## Proteins that differ between human carotid complicated lesions and healthy carotid artery

Carotid endarterectomy specimens classed by a pathologist as complicated lesions were compared with healthy carotid arteries from autopsy donors without cardiovascular disease. Complicated lesions are advanced atherosclerotic plaques with surface disruption, hemorrhage or thrombus. Such plaques are prone to cause strokes. Proteins were measured by label-free data-independent mass spectrometry.

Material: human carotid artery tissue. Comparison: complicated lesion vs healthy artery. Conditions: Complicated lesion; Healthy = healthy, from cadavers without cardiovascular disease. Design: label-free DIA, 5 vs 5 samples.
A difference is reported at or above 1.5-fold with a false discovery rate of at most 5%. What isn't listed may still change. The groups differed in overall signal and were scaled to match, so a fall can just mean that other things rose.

Of 284 proteins compared, 45 were higher and 4 lower in “Complicated lesion” than in “Healthy”.

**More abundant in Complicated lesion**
JCHAIN; 1400×, 5/5 agree
S100A8; 200×, 5/5 agree
PRTN3; 63×, 5/5 agree

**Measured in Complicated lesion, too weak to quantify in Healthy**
PROS1; 5/5 replicates
FTL; 5/5 replicates
MPO; 5/5 replicates
HBG2; 5/5 replicates
GP1BB; 5/5 replicates
TPM3; 5/5 replicates
ELANE; 5/5 replicates
APMAP; 5/5 replicates
CAT; 5/5 replicates
LTF; 5/5 replicates
S100A12; 5/5 replicates
ITGA2B; 5/5 replicates
PF4; 5/5 replicates
H1-5; 5/5 replicates
A0A0X9UWK7 MS-D4 heavy chain variable region; 4/5 replicates
BPGM; 5/5 replicates
CAMP; 5/5 replicates
CD5L; 5/5 replicates
PECAM1; 5/5 replicates
TYMP; 5/5 replicates
AZU1; 5/5 replicates
SLC2A3/SLC2A14; 4/5 replicates
FTH1; 5/5 replicates
PSMA6; 5/5 replicates
ITGB3; 5/5 replicates
Q6ZVX0 cDNA FLJ41981 fis, clone SMINT2011888, highly similar to Protein Tro alpha1 H,myeloma; 5/5 replicates
ITGB2; 5/5 replicates
BASP1; 5/5 replicates
ITGAM; 5/5 replicates
A0A5C2FVJ0 IGL c1051_light_IGKV3-20_IGKJ5; 5/5 replicates
SERPINF2; 4/5 replicates
ARHGDIB; 5/5 replicates
CAPG; 5/5 replicates
GP9; 4/5 replicates
MMP9; 5/5 replicates
CORO1A; 4/5 replicates
ALAD; 4/5 replicates
RBP4; 5/5 replicates
PNP; 5/5 replicates
PGLYRP1; 4/5 replicates
HSPD1; 5/5 replicates
GLUL; 5/5 replicates

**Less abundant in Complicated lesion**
SOD3; 120×, 4/4 agree
MFGE8; 9.4×, 5/5 agree
TAGLN; 8.6×, 5/5 agree
FLNA; 6.5×, 5/5 agree

Neutrophil proteins are prominent among the increases: myeloperoxidase, neutrophil elastase, myeloblastin, lactotransferrin, S100A8 and S100A12. Platelet glycoproteins (GP1BB, GP9, integrin alpha-IIb) and both ferritin chains also rise, consistent with bleeding and iron deposition within the plaque. The few decreases, such as transgelin, filamin-A and extracellular superoxide dismutase, are vessel-wall proteins; this may partly reflect the comparison of surgically removed plaque with whole autopsy artery segments.